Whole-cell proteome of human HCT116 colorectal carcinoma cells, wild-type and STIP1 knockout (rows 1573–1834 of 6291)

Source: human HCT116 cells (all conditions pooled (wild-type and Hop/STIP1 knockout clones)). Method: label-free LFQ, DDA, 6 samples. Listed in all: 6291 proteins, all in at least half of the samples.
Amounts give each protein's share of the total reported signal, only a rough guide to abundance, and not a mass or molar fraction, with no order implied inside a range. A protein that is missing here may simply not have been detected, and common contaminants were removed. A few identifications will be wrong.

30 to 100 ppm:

ABCD3
ABHD14B
ACADSB
ACBD3
ACSL4
AK3
AKAP8
ANKFY1
ANKHD1
AP1G1
AQR
ARF5
ARFIP1
ARHGEF1
ARHGEF2
ARHGEF7
ARID1A
ARL8B
ATP5F1D
ATP5MG
BRD2
BTF3L4
CAMK2G
CCDC86
CCNT1
CD2AP
CDH1
CDK11B/CDK11A
CHAF1A
CHMP4B
CHMP5
CISD2
CKMT1A
CKS1B
CLNS1A
CNOT9
COPS5
COX6C
CPD
CPSF1
CPSF2
CPSF3
CRK
CSNK2A2
CUL1
CUL2
CWF19L1
DCAF13
DCBLD2
DDX23
DDX27
DEPDC1
DHCR24
DIMT1
DNAAF5
DNAJC2
DNMBP
DNPH1
DST
DSTN
ECI2
EGFR
EIF3J
EIF4A2
EMC1
EML4
EPS15L1
EPS8
ERBIN
ERC1
FXR2
GAK
GALK1
GAMT
GATAD2A
GBE1
GDA
GDF15
GID8
GIGYF2
GIT1
GMFB
GOLGA3
GPC1
GPKOW
GPRC5A
GRN
HAGH
HDAC2
HEBP1
HINT2
HLTF
HNRNPLL
IFI30
INTS3
IPO9
ITGA2
JMJD6
LAD1
LARS2
LBR
LIG1
LIG3
LLGL2
LLPH
LSM7
LSR
M6PR
MBD3
MDN1
MEMO1
MLEC
MMGT1
MPI
MPP7
MRPL10
MRPL13
MRPL28
MRPL43
MRPL46
MRPL53
MRPS2
MRPS34
MRPS5
MRPS9
MSH2
MT-CO1
MTOR
MTX2
NAA25
NDRG3
NDUFA13
NDUFA4
NDUFA7
NDUFS3
NELFA
NHLRC2
NIF3L1
NIT2
NOB1
NOL10
NOP14
NSDHL
NT5C2
NUBP2
NUCB2
NUDCD1
NUP43
NUP54
OGFR
OTUD6B
OXCT1
PABPN1
PACSIN2
PAIP1
PARN
PARP4
PDCD4
PEPD
PGLS
PGM3
PIN1
PIR
PNPT1
POLD1
POLDIP2
POMP
PPIE
PPIL4
PPP1R8
PPT1
PQBP1
PRKRA
PRPF31
PRPSAP1
PRPSAP2
PSMD10
PTK2
PTPA
PTPN1
PTPN23
PTPN6
RAB21
RAB3GAP1
RAD21
RBM26
RDH11
RDH13
REEP6
RIF1
RNF2
RPAP3
RPRD1B
RPRD2
RRM2
RRP9
RSF1
SCAMP3
SCD
SCRN1
SEC22B
SH3BGRL
SH3BGRL3
SH3KBP1
SHMT1
SLC16A1
SLC25A1
SLC25A11
SLC38A2
SLK
SMARCA4
SMARCD2
SMARCE1
SMC4
SMN1
SMPD4
SNRPB2
SNX2
SNX3
SNX5
SNX9
SPAG9
SPATS2L
SPCS1
SPTLC1
SREK1
SRPK1
SRPRB
SSR4
STAT3
SULT1A1/SULT1A2
SUMO1
SUN2
SUZ12
TERF2
THOC3
TIMM13
TMED4
TMED7
TMEM214
TPX2
TRA2B
TRMT1
TRMT1L
TTC1
TUBB4A
TYMS
UBA3
UBE2Z
UBL4A
UBR5
UFL1
UGP2
UQCRFS1/UQCRFS1P1
UTP4
VPS4A
VTA1
WDR46
WDR74
YME1L1
ZC3H15
ZW10